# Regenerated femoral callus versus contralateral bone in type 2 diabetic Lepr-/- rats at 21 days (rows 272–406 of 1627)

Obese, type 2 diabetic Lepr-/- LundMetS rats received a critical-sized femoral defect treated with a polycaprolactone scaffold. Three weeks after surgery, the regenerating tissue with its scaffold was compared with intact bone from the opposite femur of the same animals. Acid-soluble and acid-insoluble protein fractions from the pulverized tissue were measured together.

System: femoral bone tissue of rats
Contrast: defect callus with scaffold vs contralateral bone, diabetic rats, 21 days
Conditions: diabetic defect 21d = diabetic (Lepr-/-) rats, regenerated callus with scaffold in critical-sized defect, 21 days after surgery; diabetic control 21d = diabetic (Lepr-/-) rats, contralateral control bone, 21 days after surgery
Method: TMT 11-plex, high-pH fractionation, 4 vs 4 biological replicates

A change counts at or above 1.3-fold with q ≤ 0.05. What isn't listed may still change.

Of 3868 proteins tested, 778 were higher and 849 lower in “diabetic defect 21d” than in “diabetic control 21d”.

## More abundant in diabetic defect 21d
{"gene": "Tfam", "accession": "Q91ZW1", "description": "Transcription factor A, mitochondrial", "factor": "2.2-fold", "replicates agreeing": "4/4"}
{"gene": "Jpt2", "accession": "Q5BK20", "description": "Jupiter microtubule associated homolog 2", "factor": "2.2-fold", "replicates agreeing": "4/4"}
{"gene": "Myl1", "accession": "P02600", "description": "Myosin light chain 1/3, skeletal muscle isoform", "factor": "2.2-fold", "replicates agreeing": "4/4"}
{"gene": "Ttgn1", "accession": "P19814", "description": "Trans-Golgi network integral membrane protein TGN38", "factor": "2.2-fold", "replicates agreeing": "4/4"}
{"gene": "Cd5l", "accession": "A0A8I5ZXZ6", "description": "", "factor": "2.2-fold", "replicates agreeing": "4/4"}
{"gene": "Tnnt1", "accession": "Q7TNB2", "description": "Troponin T, slow skeletal muscle", "factor": "2.2-fold", "replicates agreeing": "4/4"}
{"gene": "Sbp", "accession": "P08723", "description": "Prostatic spermine-binding protein", "factor": "2.2-fold", "replicates agreeing": "2/2"}
{"gene": "Gng5", "accession": "P63219", "description": "Guanine nucleotide-binding protein G(I)/G(S)/G(O) subunit gamma-5", "factor": "2.2-fold", "replicates agreeing": "2/2"}
{"gene": "Map4", "accession": "A0A0G2JW88", "description": "Microtubule-associated protein", "factor": "2.2-fold", "replicates agreeing": "4/4"}
{"gene": "Cgref1", "accession": "P97586", "description": "Cell growth regulator with EF hand domain protein 1", "factor": "2.2-fold", "replicates agreeing": "4/4"}
{"gene": "ENSRNOG00000064930", "accession": "A0A8I6G8N8", "description": "Ig-like domain-containing protein", "factor": "2.2-fold", "replicates agreeing": "4/4"}
{"gene": "Ppp1r2", "accession": "P50411", "description": "Protein phosphatase inhibitor 2", "factor": "2.2-fold", "replicates agreeing": "4/4"}
{"gene": "Cltb", "accession": "P08082", "description": "Clathrin light chain B", "factor": "2.2-fold", "replicates agreeing": "4/4"}
{"gene": "Mrps15", "accession": "Q5XI37", "description": "Small ribosomal subunit protein uS15m", "factor": "2.2-fold", "replicates agreeing": "4/4"}
{"gene": "Ahnak", "accession": "A0A0G2JUA5", "description": "AHNAK nucleoprotein", "factor": "2.2-fold", "replicates agreeing": "4/4"}
{"gene": "Heg1", "accession": "A0A8I6ATG9", "description": "Heart development protein with EGF-like domains 1", "factor": "2.2-fold", "replicates agreeing": "4/4"}
{"gene": "Igsf10", "accession": "Q6WRH9", "description": "Immunoglobulin superfamily member 10", "factor": "2.2-fold", "replicates agreeing": "4/4"}
{"gene": "Aurkaip1", "accession": "Q6AY68", "description": "", "factor": "2.2-fold", "replicates agreeing": "4/4"}
{"gene": "Mfap1a", "accession": "A0A8I5ZMN0", "description": "", "factor": "2.2-fold", "replicates agreeing": "2/2"}
{"gene": "A0A8I6GLD7", "accession": "A0A8I6GLD7", "description": "", "factor": "2.2-fold", "replicates agreeing": "4/4"}
{"gene": "Cox6b1", "accession": "D3ZSB0", "description": "Cytochrome c oxidase subunit 6B1", "factor": "2.2-fold", "replicates agreeing": "4/4"}
{"gene": "Myl11", "accession": "P04466", "description": "Myosin regulatory light chain 11", "factor": "2.2-fold", "replicates agreeing": "4/4"}
{"gene": "C1h11orf58", "accession": "A0A8I6AVK1", "description": "Small acidic protein", "factor": "2.2-fold", "replicates agreeing": "4/4"}
{"gene": "Rpl36a", "accession": "P83883", "description": "Large ribosomal subunit protein eL42", "factor": "2.2-fold", "replicates agreeing": "4/4"}
{"gene": "Hrc", "accession": "A0A8I6AUL9", "description": "Histidine rich calcium binding protein", "factor": "2.2-fold", "replicates agreeing": "4/4"}
{"gene": "AC139642.2", "accession": "F1M6L8", "description": "Uncharacterized protein", "factor": "2.2-fold", "replicates agreeing": "4/4"}
{"gene": "Manf", "accession": "P0C5H9", "description": "Mesencephalic astrocyte-derived neurotrophic factor", "factor": "2.1-fold", "replicates agreeing": "4/4"}
{"gene": "Ahnak2", "accession": "A0A8I6AAE1", "description": "AHNAK nucleoprotein 2", "factor": "2.1-fold", "replicates agreeing": "4/4"}
{"gene": "Nfib", "accession": "O70187", "description": "Nuclear factor 1", "factor": "2.1-fold", "replicates agreeing": "4/4"}
{"gene": "Cavin3", "accession": "Q9Z1H9", "description": "Caveolae-associated protein 3", "factor": "2.1-fold", "replicates agreeing": "4/4"}
{"gene": "Nefh", "accession": "P16884", "description": "Neurofilament heavy polypeptide", "factor": "2.1-fold", "replicates agreeing": "4/4"}
{"gene": "S100a6", "accession": "P05964", "description": "Protein S100-A6", "factor": "2.1-fold", "replicates agreeing": "4/4"}
{"gene": "Cdkn1b", "accession": "O08769", "description": "Cyclin-dependent kinase inhibitor 1B", "factor": "2.1-fold", "replicates agreeing": "4/4"}
{"gene": "Rel", "accession": "F1M5R1", "description": "REL proto-oncogene, NF-kB subunit", "factor": "2.1-fold", "replicates agreeing": "2/2"}
{"gene": "A0A8I5Y6S4", "accession": "A0A8I5Y6S4", "description": "", "factor": "2.1-fold", "replicates agreeing": "4/4"}
{"gene": "Taf9", "accession": "Q5BKE0", "description": "Transcription initiation factor TFIID subunit 9", "factor": "2.1-fold", "replicates agreeing": "4/4"}
{"gene": "ENSRNOG00000070109", "accession": "A0A8I6AJI1", "description": "Immunoglobulin V-set domain-containing protein", "factor": "2.1-fold", "replicates agreeing": "4/4"}
{"gene": "Rpl21", "accession": "P20280", "description": "Large ribosomal subunit protein eL21", "factor": "2.1-fold", "replicates agreeing": "4/4"}
{"gene": "Cdh13", "accession": "Q8R490", "description": "Cadherin-13", "factor": "2.1-fold", "replicates agreeing": "4/4"}
{"gene": "Mrp63", "accession": "B2RZD0", "description": "", "factor": "2.1-fold", "replicates agreeing": "4/4"}
{"gene": "Bag3", "accession": "Q5U2U8", "description": "", "factor": "2.1-fold", "replicates agreeing": "4/4"}
{"gene": "Serbp1", "accession": "Q6AXS5", "description": "SERPINE1 mRNA-binding protein 1", "factor": "2.1-fold", "replicates agreeing": "4/4"}
{"gene": "Fcgr2", "accession": "Q63203", "description": "Low affinity immunoglobulin gamma Fc region receptor II", "factor": "2.1-fold", "replicates agreeing": "2/2"}
{"gene": "Coa4", "accession": "B0K013", "description": "", "factor": "2.1-fold", "replicates agreeing": "4/4"}
{"gene": "Chchd2", "accession": "M0R785", "description": "", "factor": "2.1-fold", "replicates agreeing": "4/4"}
{"gene": "Cfap61", "accession": "A0A8I6AWP1", "description": "Cilia and flagella associated protein 61", "factor": "2.1-fold", "replicates agreeing": "4/4"}
{"gene": "LOC288913", "accession": "Q05310", "description": "Leydig cell tumor 10 kDa protein", "factor": "2.1-fold", "replicates agreeing": "4/4"}
{"gene": "Rpl36", "accession": "P39032", "description": "Large ribosomal subunit protein eL36", "factor": "2.1-fold", "replicates agreeing": "4/4"}
{"gene": "Mt2", "accession": "P04355", "description": "Metallothionein-2", "factor": "2.1-fold", "replicates agreeing": "4/4"}
{"gene": "Ltbp2", "accession": "O35806", "description": "Latent-transforming growth factor beta-binding protein 2", "factor": "2.1-fold", "replicates agreeing": "4/4"}
{"gene": "Bin1", "accession": "O08839", "description": "Myc box-dependent-interacting protein 1", "factor": "2.1-fold", "replicates agreeing": "4/4"}
{"gene": "Jpt1", "accession": "Q6AXU6", "description": "Jupiter microtubule associated homolog 1", "factor": "2.1-fold", "replicates agreeing": "4/4"}
{"gene": "Ppp1r1a", "accession": "P19103", "description": "Protein phosphatase 1 regulatory subunit 1A", "factor": "2.1-fold", "replicates agreeing": "4/4"}
{"gene": "Btf3l4", "accession": "D4A3I4", "description": "Transcription factor BTF3", "factor": "2.1-fold", "replicates agreeing": "4/4"}
{"gene": "Tceal6", "accession": "M0RBL8", "description": "Transcription elongation factor A like 3", "factor": "2.1-fold", "replicates agreeing": "4/4"}
{"gene": "Ccdc50", "accession": "Q810U0", "description": "Coiled-coil domain-containing protein 50", "factor": "2.1-fold", "replicates agreeing": "4/4"}
{"gene": "Zfp593", "accession": "F7FMG9", "description": "Zinc finger protein 593", "factor": "2.1-fold", "replicates agreeing": "4/4"}
{"gene": "Mrpl32", "accession": "D4AEG6", "description": "Large ribosomal subunit protein bL32m", "factor": "2.1-fold", "replicates agreeing": "4/4"}
{"gene": "Pcnp", "accession": "Q7TP40", "description": "PEST proteolytic signal-containing nuclear protein", "factor": "2.1-fold", "replicates agreeing": "4/4"}
{"gene": "Mapt", "accession": "P19332", "description": "Microtubule-associated protein tau", "factor": "2.1-fold", "replicates agreeing": "4/4"}
{"gene": "Rps13", "accession": "P62278", "description": "Small ribosomal subunit protein uS15", "factor": "2.1-fold", "replicates agreeing": "4/4"}
{"gene": "Rpl29", "accession": "P25886", "description": "Large ribosomal subunit protein eL29", "factor": "2.1-fold", "replicates agreeing": "4/4"}
{"gene": "Chchd7", "accession": "D4AC73", "description": "Coiled-coil-helix-coiled-coil-helix domain-containing protein 7", "factor": "2-fold", "replicates agreeing": "4/4"}
{"gene": "S100a10", "accession": "P05943", "description": "Protein S100-A10", "factor": "2-fold", "replicates agreeing": "4/4"}
{"gene": "Nes", "accession": "P21263", "description": "Nestin", "factor": "2-fold", "replicates agreeing": "4/4"}
{"gene": "Cox7a2", "accession": "P35171", "description": "Cytochrome c oxidase subunit 7A2, mitochondrial", "factor": "2-fold", "replicates agreeing": "4/4"}
{"gene": "Rpl31", "accession": "P62902", "description": "Large ribosomal subunit protein eL31", "factor": "2-fold", "replicates agreeing": "4/4"}

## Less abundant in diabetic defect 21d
{"gene name": "Xpo1", "accession": "Q80U96", "protein name": "Exportin-1", "factor": "2-fold", "replicates agreeing": "4/4"}
{"gene name": "Rnf123", "accession": "D3ZXK7", "protein name": "E3 ubiquitin-protein ligase RNF123", "factor": "2-fold", "replicates agreeing": "2/2"}
{"gene name": "Ppbp", "accession": "Q99ME0", "protein name": "", "factor": "2-fold", "replicates agreeing": "4/4"}
{"gene name": "Ncapd2", "accession": "A0A0G2JWH3", "protein name": "Condensin complex subunit 1", "factor": "2-fold", "replicates agreeing": "4/4"}
{"gene name": "Aqp1", "accession": "P29975", "protein name": "Aquaporin-1", "factor": "2-fold", "replicates agreeing": "4/4"}
{"gene name": "Erbin", "accession": "A0A8I5ZN42", "protein name": "Erbb2 interacting protein", "factor": "2-fold", "replicates agreeing": "4/4"}
{"gene name": "Arid1a", "accession": "D4A3E3", "protein name": "AT-rich interaction domain 1A", "factor": "2-fold", "replicates agreeing": "2/2"}
{"gene name": "Sri", "accession": "A0A8I5ZTT7", "protein name": "Sorcin", "factor": "2-fold", "replicates agreeing": "4/4"}
{"gene name": "Aurkb", "accession": "O55099", "protein name": "Aurora kinase B", "factor": "1.9-fold", "replicates agreeing": "4/4"}
{"gene name": "Tbc1d15", "accession": "A0A8I6A4L6", "protein name": "TBC1 domain family, member 15", "factor": "1.9-fold", "replicates agreeing": "4/4"}
{"gene name": "Spc25", "accession": "Q5M856", "protein name": "Kinetochore protein Spc25", "factor": "1.9-fold", "replicates agreeing": "2/2"}
{"gene name": "Add2", "accession": "Q05764", "protein name": "Beta-adducin", "factor": "1.9-fold", "replicates agreeing": "4/4"}
{"gene name": "Mcm7", "accession": "Q6AYN8", "protein name": "DNA helicase", "factor": "1.9-fold", "replicates agreeing": "4/4"}
{"gene name": "Pik3c3", "accession": "O88763", "protein name": "Phosphatidylinositol 3-kinase catalytic subunit type 3", "factor": "1.9-fold", "replicates agreeing": "2/2"}
{"gene name": "Padi4", "accession": "O88807", "protein name": "Protein-arginine deiminase type-4", "factor": "1.9-fold", "replicates agreeing": "2/2"}
{"gene name": "Rab8a", "accession": "P35280", "protein name": "Ras-related protein Rab-8A", "factor": "1.9-fold", "replicates agreeing": "4/4"}
{"gene name": "Mcm3", "accession": "D3ZFP4", "protein name": "DNA helicase", "factor": "1.9-fold", "replicates agreeing": "4/4"}
{"gene name": "Xpo7", "accession": "F1LQM9", "protein name": "Exportin 7", "factor": "1.9-fold", "replicates agreeing": "4/4"}
{"gene name": "Nup93", "accession": "Q66HC5", "protein name": "Nuclear pore complex protein Nup93", "factor": "1.9-fold", "replicates agreeing": "2/2"}
{"gene name": "Ppp2r1b", "accession": "Q4QQT4", "protein name": "Serine/threonine-protein phosphatase 2A 65 kDa regulatory subunit A beta isoform", "factor": "1.9-fold", "replicates agreeing": "4/4"}
{"gene name": "Msh2", "accession": "P54275", "protein name": "DNA mismatch repair protein Msh2", "factor": "1.9-fold", "replicates agreeing": "2/2"}
{"gene name": "Alas2", "accession": "Q63147", "protein name": "5-aminolevulinate synthase, erythroid-specific, mitochondrial", "factor": "1.9-fold", "replicates agreeing": "4/4"}
{"gene name": "Elmo1", "accession": "D3ZY46", "protein name": "Engulfment and cell motility 1", "factor": "1.9-fold", "replicates agreeing": "4/4"}
{"gene name": "Ptprz1", "accession": "Q62656", "protein name": "Receptor-type tyrosine-protein phosphatase zeta", "factor": "1.9-fold", "replicates agreeing": "4/4"}
{"gene name": "Parvg", "accession": "D3ZWK2", "protein name": "Gamma-parvin", "factor": "1.9-fold", "replicates agreeing": "2/2"}
{"gene name": "Gnai3", "accession": "P08753", "protein name": "Guanine nucleotide-binding protein G(i) subunit alpha-3", "factor": "1.9-fold", "replicates agreeing": "4/4"}
{"gene name": "Fgr", "accession": "Q6P6U0", "protein name": "Tyrosine-protein kinase Fgr", "factor": "1.9-fold", "replicates agreeing": "4/4"}
{"gene name": "Gapvd1", "accession": "D4A022", "protein name": "GTPase activating protein and VPS9 domains 1", "factor": "1.9-fold", "replicates agreeing": "4/4"}
{"gene name": "Itgam", "accession": "G3V8L7", "protein name": "Integrin subunit alpha D", "factor": "1.9-fold", "replicates agreeing": "4/4"}
{"gene name": "Nars1", "accession": "F1LPV0", "protein name": "Asparagine--tRNA ligase, cytoplasmic", "factor": "1.9-fold", "replicates agreeing": "4/4"}
{"gene name": "Nmral1", "accession": "P86172", "protein name": "NmrA-like family domain-containing protein 1", "factor": "1.9-fold", "replicates agreeing": "4/4"}
{"gene name": "Hck", "accession": "P50545", "protein name": "Tyrosine-protein kinase HCK", "factor": "1.9-fold", "replicates agreeing": "4/4"}
{"gene name": "Spef2", "accession": "A0A0G2K481", "protein name": "Sperm flagellar 2", "factor": "1.9-fold", "replicates agreeing": "4/4"}
{"gene name": "Thbs1", "accession": "A0A0G2JV24", "protein name": "Thrombospondin-1", "factor": "1.9-fold", "replicates agreeing": "4/4"}
{"gene name": "Pml", "accession": "A0A8I6GKM3", "protein name": "PML nuclear body scaffold", "factor": "1.9-fold", "replicates agreeing": "4/4"}
{"gene name": "Hemgn", "accession": "Q6AZ54", "protein name": "Hemogen", "factor": "1.9-fold", "replicates agreeing": "4/4"}
{"gene name": "Stk38", "accession": "A0A8I5ZLY4", "protein name": "non-specific serine/threonine protein kinase", "factor": "1.9-fold", "replicates agreeing": "4/4"}
{"gene name": "Lyz1/Lyz2", "accession": "P00697", "protein name": "Lysozyme C-1", "factor": "1.9-fold", "replicates agreeing": "4/4"}
{"gene name": "Siae", "accession": "P82450", "protein name": "Sialate O-acetylesterase", "factor": "1.9-fold", "replicates agreeing": "4/4"}
{"gene name": "Rasa3", "accession": "Q9QYJ2", "protein name": "Ras GTPase-activating protein 3", "factor": "1.9-fold", "replicates agreeing": "4/4"}
{"gene name": "Epb42", "accession": "A0A8I5ZZB1", "protein name": "", "factor": "1.9-fold", "replicates agreeing": "4/4"}
{"gene name": "Urod", "accession": "P32362", "protein name": "Uroporphyrinogen decarboxylase", "factor": "1.9-fold", "replicates agreeing": "4/4"}
{"gene name": "Bysl", "accession": "Q80WL2", "protein name": "Bystin", "factor": "1.9-fold", "replicates agreeing": "4/4"}
{"gene name": "Cpox", "accession": "Q3B7D0", "protein name": "Oxygen-dependent coproporphyrinogen-III oxidase, mitochondrial", "factor": "1.9-fold", "replicates agreeing": "4/4"}
{"gene name": "Cybb", "accession": "Q9ERL1", "protein name": "NADPH oxidase 2", "factor": "1.9-fold", "replicates agreeing": "4/4"}
{"gene name": "Msh6", "accession": "D4A0U9", "protein name": "DNA mismatch repair protein", "factor": "1.9-fold", "replicates agreeing": "4/4"}
{"gene name": "Tln1", "accession": "G3V852", "protein name": "Talin 1", "factor": "1.9-fold", "replicates agreeing": "4/4"}
{"gene name": "Anp32e", "accession": "Q5XIE0", "protein name": "Acidic leucine-rich nuclear phosphoprotein 32 family member E", "factor": "1.9-fold", "replicates agreeing": "4/4"}
{"gene name": "Ctsg", "accession": "P17977", "protein name": "Cathepsin G", "factor": "1.9-fold", "replicates agreeing": "4/4"}
{"gene name": "Elp3", "accession": "A0A8I6A114", "protein name": "Elongator complex protein 3", "factor": "1.9-fold", "replicates agreeing": "4/4"}
{"gene name": "Ank1", "accession": "A0A8I6A0H1", "protein name": "Ankyrin-1", "factor": "1.9-fold", "replicates agreeing": "4/4"}
{"gene name": "Btk", "accession": "A0A0G2K6M9", "protein name": "Tyrosine-protein kinase", "factor": "1.9-fold", "replicates agreeing": "2/2"}
{"gene name": "Fryl", "accession": "A0A8I5ZTH4", "protein name": "FRY like transcription coactivator", "factor": "1.9-fold", "replicates agreeing": "2/2"}
{"gene name": "Sptb", "accession": "A0A8I6AWM3", "protein name": "Spectrin beta chain", "factor": "1.9-fold", "replicates agreeing": "4/4"}
{"gene name": "Bmp3", "accession": "P49002", "protein name": "Bone morphogenetic protein 3", "factor": "1.9-fold", "replicates agreeing": "4/4"}
{"gene name": "Mcm2", "accession": "D3ZP96", "protein name": "DNA helicase", "factor": "1.8-fold", "replicates agreeing": "4/4"}
{"gene name": "Cpsf3", "accession": "A0A8I6AQC0", "protein name": "Cleavage and polyadenylation specificity factor subunit 3", "factor": "1.8-fold", "replicates agreeing": "4/4"}
{"gene name": "Gclc", "accession": "P19468", "protein name": "Glutamate--cysteine ligase catalytic subunit", "factor": "1.8-fold", "replicates agreeing": "4/4"}
{"gene name": "Fcer1g", "accession": "P20411", "protein name": "High affinity immunoglobulin epsilon receptor subunit gamma", "factor": "1.8-fold", "replicates agreeing": "4/4"}
{"gene name": "Rpa1", "accession": "A0A0G2KAT3", "protein name": "Replication protein A subunit", "factor": "1.8-fold", "replicates agreeing": "4/4"}
{"gene name": "Arhgap45", "accession": "A0A8I5ZKS6", "protein name": "Rho GTPase activating protein 45", "factor": "1.8-fold", "replicates agreeing": "4/4"}
{"gene name": "Col6a5", "accession": "F1LZF4", "protein name": "Collagen alpha-5(VI) chain", "factor": "1.8-fold", "replicates agreeing": "2/2"}
{"gene name": "Crabp1", "accession": "P62966", "protein name": "Cellular retinoic acid-binding protein 1", "factor": "1.8-fold", "replicates agreeing": "4/4"}
{"gene name": "Coro1a", "accession": "Q91ZN1", "protein name": "Coronin-1A", "factor": "1.8-fold", "replicates agreeing": "4/4"}
{"gene name": "Prkch/Prkce", "accession": "Q64617", "protein name": "Protein kinase C eta type", "factor": "1.8-fold", "replicates agreeing": "2/2"}
{"gene name": "Enpep", "accession": "P50123", "protein name": "Glutamyl aminopeptidase", "factor": "1.8-fold", "replicates agreeing": "4/4"}
{"gene name": "Vtn", "accession": "Q7TQ11", "protein name": "Aa1018", "factor": "1.8-fold", "replicates agreeing": "4/4"}
{"gene name": "Grk2", "accession": "P26817", "protein name": "Beta-adrenergic receptor kinase 1", "factor": "1.8-fold", "replicates agreeing": "2/2"}